== LOC100799613 Eukaryotic translation initiation factor 3 subunit D in Glycine max [I1MEK0] ==

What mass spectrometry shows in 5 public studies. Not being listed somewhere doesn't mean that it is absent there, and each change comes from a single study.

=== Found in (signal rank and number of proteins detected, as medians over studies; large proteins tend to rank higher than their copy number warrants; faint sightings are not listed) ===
• root: no. 790 of 5500 (1 study)
• radicle: no. 630 of 3100 (1 study)
• tofu: no. 420 of 1300 (1 study)
• seed: no. 720 of 3500 (1 study)
• leaf: no. 1300 of 7200 (1 study)